Title: NCU16541 (Myb-like domain-containing protein), Neurospora crassa [V5IN39]

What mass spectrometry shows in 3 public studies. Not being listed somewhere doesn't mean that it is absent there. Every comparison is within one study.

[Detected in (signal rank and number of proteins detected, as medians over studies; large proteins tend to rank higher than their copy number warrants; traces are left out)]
- mycelium	rank 2100 of 3600 (1 study)
- conidia	rank 2100 of 3600 (1 study)
- cultured cells	rank 2100 of 3200 (2 studies, 1600 to 2500)